## Sus scrofa peptidylprolyl isomerase (FKBP1A)

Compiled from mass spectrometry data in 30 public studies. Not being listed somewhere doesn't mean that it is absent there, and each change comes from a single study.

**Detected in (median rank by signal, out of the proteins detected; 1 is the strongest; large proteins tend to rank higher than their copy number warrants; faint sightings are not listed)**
lung	no. 82 of 2800 (2 studies, 49 to 110)
skeletal muscle	no. 83 of 780 (1 study)
lung lower lobe	no. 180 of 3200 (1 study)
heart left ventricle	no. 160 of 2400 (2 studies, 160 to 170)
lung upper lobe	no. 190 of 2900 (1 study)
airway leukocytes	no. 220 of 2400 (1 study)
skeletal muscle	no. 200 of 1900 (2 studies, 180 to 220)
lung	no. 340 of 4200 (2 studies, 180 to 490)
liver	no. 340 of 3700 (2 studies, 170 to 510)
fermented sausage (Sus scrofa with Lactococcus lactis)	no. 250 of 1900 (1 study)
heart	no. 290 of 2400 (1 study)
cerebral cortex	no. 440 of 4600 (1 study)
cecum	no. 410 of 3500 (1 study)
jejunum (Sus scrofa domesticus with Porcine epidemic diarrhea virus)	no. 320 of 1300 (1 study)
duodenum	no. 540 of 3500 (1 study)
jejunum	no. 340 of 1300 (1 study)
proximal colon	no. 560 of 3500 (1 study)
jejunum	no. 570 of 3500 (1 study)
stomach pylorus	no. 540 of 3000 (1 study)
caudate nucleus	no. 800 of 5100 (1 study)
pancreatic ductal organoids	no. 1000 of 8300 (1 study)
peripheral blood mononuclear cells	no. 660 of 2800 (1 study)
sperm	no. 600 of 1700 (1 study)
glomerulus	no. 570 of 1400 (1 study)
ileum	no. 920 of 3300 (1 study)
heart	no. 660 of 1400 (1 study)
sperm	no. 710 of 1500 (2 studies, 580 to 850)
pancreas	no. 1800 of 6500 (2 studies, 1200 to 2400)
IPEC-J2 cells (Sus scrofa with Salmonella enterica)	no. 1000 of 2100 (1 study)
endometrium	no. 1600 of 5100 (1 study)
IPEC-J2 cells	no. 1200 of 2000 (1 study)
distal colon	no. 1700 of 3200 (1 study)
granulosa cells	no. 2100 of 4300 (1 study)
pituitary gland	no. 3800 of 6400 (1 study)

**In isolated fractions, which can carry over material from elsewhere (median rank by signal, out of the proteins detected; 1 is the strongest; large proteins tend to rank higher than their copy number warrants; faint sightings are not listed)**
seminal plasma, extracellular vesicles	no. 320 of 1700 (1 study)